Chlamydomonas reinhardtii CHLRE_07g352350v5 (AAA+ ATPase domain-containing protein)

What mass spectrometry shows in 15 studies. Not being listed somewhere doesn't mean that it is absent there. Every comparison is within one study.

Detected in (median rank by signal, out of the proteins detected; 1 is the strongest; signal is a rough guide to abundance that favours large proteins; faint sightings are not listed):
cultured cells	#1100 of 2600 (13 studies, middle half 820 to 1300)

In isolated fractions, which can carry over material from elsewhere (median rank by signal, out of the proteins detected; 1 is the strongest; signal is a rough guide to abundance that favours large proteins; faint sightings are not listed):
cultured cells, thylakoid membranes	#330 of 1300 (1 study)
cultured cells, membranes	#470 of 1800 (1 study)